**Chlamydomonas reinhardtii CHLRE_12g519300v5 Uncharacterized protein**

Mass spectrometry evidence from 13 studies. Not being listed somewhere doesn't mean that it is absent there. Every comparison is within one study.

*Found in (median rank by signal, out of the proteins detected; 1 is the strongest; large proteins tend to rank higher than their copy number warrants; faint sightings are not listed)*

- cultured cells — no. 1000 of 2600 (10 studies, middle half 900 to 1100)

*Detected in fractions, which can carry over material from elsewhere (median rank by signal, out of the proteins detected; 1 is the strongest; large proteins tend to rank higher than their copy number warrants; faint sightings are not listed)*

- thylakoids, BN-PAGE gel region — no. 110 of 820 (1 study)
- cultured cells, thylakoids — no. 360 of 2200 (1 study)
- cultured cells, thylakoid membranes — no. 310 of 1300 (1 study)